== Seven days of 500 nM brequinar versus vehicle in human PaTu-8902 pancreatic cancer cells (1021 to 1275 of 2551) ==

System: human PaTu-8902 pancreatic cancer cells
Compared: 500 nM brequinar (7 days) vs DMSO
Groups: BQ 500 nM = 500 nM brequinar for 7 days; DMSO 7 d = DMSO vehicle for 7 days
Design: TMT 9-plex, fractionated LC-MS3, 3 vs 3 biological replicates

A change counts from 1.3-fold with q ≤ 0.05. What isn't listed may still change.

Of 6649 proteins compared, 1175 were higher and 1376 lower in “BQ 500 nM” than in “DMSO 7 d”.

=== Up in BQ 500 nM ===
symbol,protein_name,factor,same_direction_in
PEX3,Peroxisomal biogenesis factor 3,1.5x,3/3
STX3,Syntaxin-3,1.5x,3/3
CDKN2AIP,CDKN2A-interacting protein,1.5x,3/3
STXBP2,Syntaxin-binding protein 2,1.5x,3/3
GBA1,Lysosomal acid glucosylceramidase,1.5x,3/3
PIGA,Phosphatidylinositol N-acetylglucosaminyltransferase subunit A,1.5x,3/3
SDF2,Stromal cell-derived factor 2,1.5x,3/3
OGFR,Opioid growth factor receptor,1.5x,3/3
HNRNPLL,Heterogeneous nuclear ribonucleoprotein L-like,1.5x,3/3
ESCO2,N-acetyltransferase ESCO2,1.5x,3/3
CDS1,Phosphatidate cytidylyltransferase 1,1.5x,3/3
CTSC,Dipeptidyl peptidase 1,1.5x,3/3
SLC25A11,Mitochondrial 2-oxoglutarate/malate carrier protein,1.5x,3/3
HSD17B10,3-hydroxyacyl-CoA dehydrogenase type-2,1.5x,3/3
SLC25A25,Mitochondrial adenyl nucleotide antiporter SLC25A25,1.5x,3/3
KDF1,Keratinocyte differentiation factor 1,1.5x,3/3
KRT18,"Keratin, type I cytoskeletal 18",1.5x,3/3
CDCA3,Cell division cycle-associated protein 3,1.5x,3/3
ITPRID2,Protein ITPRID2,1.5x,3/3
P4HA1,Prolyl 4-hydroxylase subunit alpha-1,1.5x,3/3
HYCC1,Hyccin,1.5x,3/3
CPD,Carboxypeptidase D,1.5x,3/3
OCIAD2,OCIA domain-containing protein 2,1.5x,3/3
NDUFA8,NADH dehydrogenase [ubiquinone] 1 alpha subcomplex subunit 8,1.5x,3/3
FUT5,4-galactosyl-N-acetylglucosaminide 3-alpha-L-fucosyltransferase FUT5,1.5x,3/3
CTH,Cystathionine gamma-lyase,1.5x,3/3
MRPL33,Large ribosomal subunit protein bL33m,1.5x,3/3
ANO6,Anoctamin-6,1.5x,3/3
KIAA0319L,Dyslexia-associated protein KIAA0319-like protein,1.5x,3/3
GDA,Guanine deaminase,1.5x,3/3
NAXD,ATP-dependent (S)-NAD(P)H-hydrate dehydratase,1.5x,3/3
CAMK2G,Calcium/calmodulin-dependent protein kinase type II subunit gamma,1.5x,3/3
VMA22,Vacuolar ATPase assembly protein VMA22,1.5x,3/3
POMGNT2,"Protein O-linked-mannose beta-1,4-N-acetylglucosaminyltransferase 2",1.5x,3/3
RSPRY1,RING finger and SPRY domain-containing protein 1,1.5x,3/3
MON1B,Vacuolar fusion protein MON1 homolog B,1.5x,3/3
JUNB,Transcription factor JunB,1.5x,3/3
PDHA1,"Pyruvate dehydrogenase E1 component subunit alpha, somatic form, mitochondrial",1.5x,3/3
SSX2IP,Afadin- and alpha-actinin-binding protein,1.5x,3/3
LNPK,Endoplasmic reticulum junction formation protein lunapark,1.5x,3/3
F2RL1,Proteinase-activated receptor 2,1.5x,3/3
ITPR3,"Inositol 1,4,5-trisphosphate-gated calcium channel ITPR3",1.5x,3/3
PIP4P2,"Type 2 phosphatidylinositol 4,5-bisphosphate 4-phosphatase",1.5x,3/3
SLCO1B3,Solute carrier organic anion transporter family member 1B3,1.5x,3/3
INPP5K,Inositol polyphosphate 5-phosphatase K,1.5x,3/3
H3BN98,40S ribosomal protein S15a,1.5x,3/3
ECI2,Enoyl-CoA delta isomerase 2,1.5x,3/3
TMEM208,Transmembrane protein 208,1.5x,3/3
CNNM4,Metal transporter CNNM4,1.5x,3/3
CHTF8,Chromosome transmission fidelity protein 8 homolog,1.5x,3/3
MT-CO2,Cytochrome c oxidase subunit 2,1.5x,3/3
NDUFS4,"NADH dehydrogenase [ubiquinone] iron-sulfur protein 4, mitochondrial",1.5x,3/3
LRRC1,Leucine-rich repeat-containing protein 1,1.5x,3/3
EFCAB14,EF-hand calcium-binding domain-containing protein 14,1.5x,3/3
FKBP11,Peptidyl-prolyl cis-trans isomerase FKBP11,1.5x,3/3
RTN4R,Reticulon-4 receptor,1.5x,3/3
DGUOK,"Deoxyguanosine kinase, mitochondrial",1.5x,3/3
ALG1,Chitobiosyldiphosphodolichol beta-mannosyltransferase,1.5x,3/3
DCUN1D3,DCN1-like protein 3,1.5x,3/3
COLGALT1,Procollagen galactosyltransferase 1,1.5x,3/3
LSR,Lipolysis-stimulated lipoprotein receptor,1.5x,3/3
FLOT1,Flotillin-1,1.5x,3/3
ACADVL,"Very long-chain specific acyl-CoA dehydrogenase, mitochondrial",1.5x,3/3
SLC30A1,Proton-coupled zinc antiporter SLC30A1,1.5x,3/3
ATP9A,Probable phospholipid-transporting ATPase IIA,1.5x,3/3
IFIT2,Interferon-induced protein with tetratricopeptide repeats 2,1.5x,3/3
PIAS2,E3 SUMO-protein ligase PIAS2,1.5x,3/3
VSIR,V-type immunoglobulin domain-containing suppressor of T-cell activation,1.5x,3/3
ABCA1,Phospholipid-transporting ATPase ABCA1,1.5x,3/3
FECH,"Ferrochelatase, mitochondrial",1.5x,3/3
CD276,CD276 antigen,1.5x,3/3
TAPT1,Transmembrane anterior posterior transformation protein 1 homolog,1.5x,3/3
FN3K,Fructosamine-3-kinase,1.5x,3/3
HYAL2,Hyaluronidase-2,1.5x,3/3
OPA3,Optic atrophy 3 protein,1.5x,3/3
MYO1C,Unconventional myosin-Ic,1.5x,3/3
DIDO1,Death-inducer obliterator 1,1.5x,3/3
TNFAIP2,Tumor necrosis factor alpha-induced protein 2,1.5x,3/3
DHRS1,Dehydrogenase/reductase SDR family member 1,1.5x,3/3
APMAP,Adipocyte plasma membrane-associated protein,1.5x,3/3
ATAD1,Outer mitochondrial transmembrane helix translocase,1.5x,3/3
PDLIM1,PDZ and LIM domain protein 1,1.5x,3/3
SLC20A1,Sodium-dependent phosphate transporter 1,1.5x,3/3
BCAS1,Breast carcinoma-amplified sequence 1,1.5x,3/3
ETFB,Electron transfer flavoprotein subunit beta,1.5x,3/3
SLC27A4,Long-chain fatty acid transport protein 4,1.5x,3/3
DDR1,Epithelial discoidin domain-containing receptor 1,1.5x,3/3
NIPA1,Magnesium transporter NIPA1,1.5x,3/3
SLC25A10,Mitochondrial dicarboxylate carrier,1.5x,3/3
GOLGA5,Golgin subfamily A member 5,1.5x,3/3
CHID1,Chitinase domain-containing protein 1,1.5x,3/3
KRT8,"Keratin, type II cytoskeletal 8",1.5x,3/3
FAF2,FAS-associated factor 2,1.5x,3/3
ACO2,"Aconitate hydratase, mitochondrial",1.5x,3/3
AIFM1,"Apoptosis-inducing factor 1, mitochondrial",1.5x,3/3
PET100,"Protein PET100 homolog, mitochondrial",1.5x,3/3
VDAC1,Non-selective voltage-gated ion channel VDAC1,1.5x,3/3
BCLAF3,BCLAF1 and THRAP3 family member 3,1.5x,3/3
IFI30,Gamma-interferon-inducible lysosomal thiol reductase,1.5x,3/3
EMD,Emerin,1.5x,3/3
COCH,Cochlin,1.5x,3/3
C6orf47,Uncharacterized protein C6orf47,1.5x,3/3
NOL3,Nucleolar protein 3,1.5x,3/3
SYTL1,Synaptotagmin-like protein 1,1.5x,3/3
MPST,3-mercaptopyruvate sulfurtransferase,1.5x,3/3
PDPR,"Pyruvate dehydrogenase phosphatase regulatory subunit, mitochondrial",1.5x,3/3
DHRS13,Dehydrogenase/reductase SDR family member 13,1.5x,3/3
SIRT1,NAD-dependent protein deacetylase sirtuin-1,1.5x,3/3
HARS2,"Histidine--tRNA ligase, mitochondrial",1.5x,3/3
DBR1,Lariat debranching enzyme,1.5x,3/3
ERLIN1,Erlin-1,1.5x,3/3
SLC25A17,Peroxisomal membrane protein PMP34,1.5x,3/3
TEF,Thyrotroph embryonic factor,1.5x,3/3
RHOB,Rho-related GTP-binding protein RhoB,1.5x,3/3
CYCS,Cytochrome c,1.5x,3/3
LRRC8C,Volume-regulated anion channel subunit LRRC8C,1.5x,3/3
SNAP23,Synaptosomal-associated protein 23,1.5x,3/3
MRPS18C,Small ribosomal subunit protein bS18m,1.5x,3/3
MUC1,Mucin-1,1.5x,3/3
PYROXD2,Pyridine nucleotide-disulfide oxidoreductase domain-containing protein 2,1.5x,3/3
NDUFAF6,"NADH dehydrogenase (ubiquinone) complex I, assembly factor 6",1.5x,3/3
RBBP8,DNA endonuclease RBBP8,1.5x,3/3
NR3C1,Glucocorticoid receptor,1.5x,3/3
ALG5,Dolichyl-phosphate beta-glucosyltransferase,1.5x,3/3
CDYL,Chromodomain Y-like protein,1.5x,3/3
CARS2,"Probable cysteine--tRNA ligase, mitochondrial",1.5x,3/3
KGD4,Alpha-ketoglutarate dehydrogenase component 4,1.5x,3/3

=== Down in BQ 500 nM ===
symbol,protein,factor,same_direction_in
RPS17,Small ribosomal subunit protein eS17,1.6x,3/3
ASAP2,"Arf-GAP with SH3 domain, ANK repeat and PH domain-containing protein 2",1.6x,3/3
HELZ,Probable helicase with zinc finger domain,1.6x,3/3
TUBGCP5,Gamma-tubulin complex component 5,1.6x,3/3
MZT1,Mitotic-spindle organizing protein 1,1.6x,3/3
BABAM1,BRISC and BRCA1-A complex member 1,1.6x,3/3
NEK7,Serine/threonine-protein kinase Nek7,1.6x,3/3
ARHGAP35,Rho GTPase-activating protein 35,1.6x,3/3
USP47,Ubiquitin carboxyl-terminal hydrolase 47,1.6x,3/3
TRAF2,TNF receptor-associated factor 2,1.6x,3/3
TMEM263,Transmembrane protein 263,1.6x,3/3
MAD2L1,Mitotic spindle assembly checkpoint protein MAD2A,1.6x,3/3
ANKZF1,tRNA endonuclease ANKZF1,1.6x,3/3
RPS2,Small ribosomal subunit protein uS5,1.6x,3/3
DLGAP5,Disks large-associated protein 5,1.6x,3/3
SH3BP1,SH3 domain-binding protein 1,1.6x,3/3
TGFB1,Transforming growth factor beta-1 proprotein,1.6x,3/3
RPS4X,"Small ribosomal subunit protein eS4, X isoform",1.6x,3/3
HERC1,Probable E3 ubiquitin-protein ligase HERC1,1.6x,3/3
FBXO30,F-box only protein 30,1.6x,3/3
GNE,Bifunctional UDP-N-acetylglucosamine 2-epimerase/N-acetylmannosamine kinase,1.6x,3/3
KIF3A,Kinesin-like protein KIF3A,1.6x,3/3
LDHA,L-lactate dehydrogenase A chain,1.6x,3/3
TTC27,Tetratricopeptide repeat protein 27,1.6x,3/3
RPL12,Large ribosomal subunit protein uL11,1.6x,3/3
RPS25,Small ribosomal subunit protein eS25,1.6x,3/3
DNAJC2,DnaJ homolog subfamily C member 2,1.6x,3/3
ACTR1B,Beta-centractin,1.6x,3/3
ENO3,Beta-enolase,1.6x,3/3
ZZEF1,Zinc finger ZZ-type and EF-hand domain-containing protein 1,1.6x,3/3
NEMF,Ribosome quality control complex subunit NEMF,1.6x,3/3
H4C1,Histone H4,1.6x,3/3
ZNF280D,Zinc finger protein 280D,1.6x,3/3
ITPK1,Inositol-tetrakisphosphate 1-kinase,1.6x,3/3
RASA3,Ras GTPase-activating protein 3,1.6x,3/3
RPS8,Small ribosomal subunit protein eS8,1.6x,3/3
CMTR2,Cap-specific mRNA (nucleoside-2'-O-)-methyltransferase 2,1.6x,3/3
REXO4,RNA exonuclease 4,1.6x,3/3
PMM2,Phosphomannomutase 2,1.6x,3/3
DHFR,Dihydrofolate reductase,1.6x,3/3
IRS1,Insulin receptor substrate 1,1.6x,3/3
NEDD4,E3 ubiquitin-protein ligase NEDD4,1.6x,3/3
IPO5,Importin-5,1.6x,3/3
USP9X,Ubiquitin carboxyl-terminal hydrolase 9X,1.6x,3/3
SLC7A1,High affinity cationic amino acid transporter 1,1.6x,3/3
UBR2,E3 ubiquitin-protein ligase UBR2,1.6x,3/3
DHX32,Putative pre-mRNA-splicing factor ATP-dependent RNA helicase DHX32,1.6x,3/3
PMVK,Phosphomevalonate kinase,1.6x,3/3
PPP4R1,Serine/threonine-protein phosphatase 4 regulatory subunit 1,1.6x,3/3
ATAD5,ATPase family AAA domain-containing protein 5,1.6x,3/3
GNL2,Nucleolar GTP-binding protein 2,1.6x,3/3
GAK,Cyclin-G-associated kinase,1.6x,3/3
IRAK2,Interleukin-1 receptor-associated kinase-like 2,1.6x,3/3
STRAP,Serine-threonine kinase receptor-associated protein,1.6x,3/3
MOB1B,MOB kinase activator 1B,1.6x,3/3
AP3M1,AP-3 complex subunit mu-1,1.6x,3/3
CAVIN3,Caveolae-associated protein 3,1.6x,3/3
NECAP1,Adaptin ear-binding coat-associated protein 1,1.6x,3/3
RPL9,Large ribosomal subunit protein uL6,1.6x,3/3
ARHGAP5,Rho GTPase-activating protein 5,1.6x,3/3
NUDCD2,NudC domain-containing protein 2,1.6x,3/3
ASTE1,Single-strand DNA endonuclease ASTE1,1.6x,3/3
STIP1,Stress-induced-phosphoprotein 1,1.6x,3/3
SNX2,Sorting nexin-2,1.6x,3/3
ATP2C2,Calcium-transporting ATPase type 2C member 2,1.6x,3/3
RIPOR1,Rho family-interacting cell polarization regulator 1,1.6x,3/3
DHX37,Probable ATP-dependent RNA helicase DHX37,1.6x,3/3
RPL26,Large ribosomal subunit protein uL24,1.6x,3/3
GMPPA,Mannose-1-phosphate guanylyltransferase regulatory subunit alpha,1.6x,3/3
EIF4B,Eukaryotic translation initiation factor 4B,1.6x,3/3
PTPN14,Tyrosine-protein phosphatase non-receptor type 14,1.6x,3/3
JPT2,Jupiter microtubule associated homolog 2,1.6x,3/3
SRI,Sorcin,1.6x,3/3
POLR2H,"DNA-directed RNA polymerases I, II, and III subunit RPABC3",1.6x,3/3
EFL1,Elongation factor-like GTPase 1,1.6x,3/3
RPL10,Large ribosomal subunit protein uL16,1.6x,3/3
PPP6R1,Serine/threonine-protein phosphatase 6 regulatory subunit 1,1.6x,3/3
CAPN7,Calpain-7,1.6x,3/3
GRSF1,G-rich sequence factor 1,1.6x,3/3
CARS1,"Cysteine--tRNA ligase, cytoplasmic",1.6x,3/3
WDR74,WD repeat-containing protein 74,1.6x,3/3
PCDH7,Protocadherin-7,1.6x,3/3
TTC4,Tetratricopeptide repeat protein 4,1.6x,3/3
ACAT2,"Acetyl-CoA acetyltransferase, cytosolic",1.6x,3/3
RPS23,Small ribosomal subunit protein uS12,1.6x,3/3
MAP2K7,Dual specificity mitogen-activated protein kinase kinase 7,1.6x,3/3
URGCP,Up-regulator of cell proliferation,1.6x,3/3
CAB39,Calcium-binding protein 39,1.6x,3/3
TMEM189,G3V2F7_HUMAN HCG2044781,1.6x,3/3
NUF2,Kinetochore protein Nuf2,1.6x,3/3
MEMO1,Protein MEMO1,1.6x,3/3
UBE2L3,Ubiquitin-conjugating enzyme E2 L3,1.6x,3/3
PELO,Protein pelota homolog,1.6x,3/3
PAN3,PAN2-PAN3 deadenylation complex subunit PAN3,1.6x,3/3
TUBA4A,Tubulin alpha-4A chain,1.6x,3/3
ISG20L2,Interferon-stimulated 20 kDa exonuclease-like 2,1.6x,3/3
PDRG1,p53 and DNA damage-regulated protein 1,1.6x,3/3
TCF12,Transcription factor 12,1.6x,3/3
COL27A1,Collagen alpha-1(XXVII) chain,1.6x,3/3
CDK4,Cyclin-dependent kinase 4,1.6x,3/3
RPL30,Large ribosomal subunit protein eL30,1.6x,3/3
COMMD10,COMM domain-containing protein 10,1.6x,3/3
CHMP3,Charged multivesicular body protein 3,1.6x,3/3
NECTIN1,Nectin-1,1.6x,3/3
ATG3,Ubiquitin-like-conjugating enzyme ATG3,1.5x,3/3
EIF4A2,Eukaryotic initiation factor 4A-II,1.5x,3/3
PREP,Prolyl endopeptidase,1.5x,3/3
MVK,Mevalonate kinase,1.5x,3/3
RPS27,Small ribosomal subunit protein eS27,1.5x,3/3
AAMP,Angio-associated migratory cell protein,1.5x,3/3
MAPK14,Mitogen-activated protein kinase 14,1.5x,3/3
RPS21,Small ribosomal subunit protein eS21,1.5x,3/3
MVD,Diphosphomevalonate decarboxylase,1.5x,3/3
SMAD2,Mothers against decapentaplegic homolog 2,1.5x,3/3
PBK,Lymphokine-activated killer T-cell-originated protein kinase,1.5x,3/3
DNAJC7,DnaJ homolog subfamily C member 7,1.5x,3/3
NMT1,Glycylpeptide N-tetradecanoyltransferase 1,1.5x,3/3
ZNF106,Zinc finger protein 106,1.5x,3/3
PFN2,Profilin-2,1.5x,3/3
ZNG1B,Zinc-regulated GTPase metalloprotein activator 1B,1.5x,3/3
TRMT1L,tRNA (guanine(27)-N(2))-dimethyltransferase,1.5x,3/3
SEC24D,Protein transport protein Sec24D,1.5x,3/3
GSK3A,Glycogen synthase kinase-3 alpha,1.5x,3/3
SBDS,Ribosome maturation protein SBDS,1.5x,3/3
AKT1,RAC-alpha serine/threonine-protein kinase,1.5x,3/3
UBE2V2,Ubiquitin-conjugating enzyme E2 variant 2,1.5x,3/3
NCOA4,Nuclear receptor coactivator 4,1.5x,3/3
RPL18,Large ribosomal subunit protein eL18,1.5x,3/3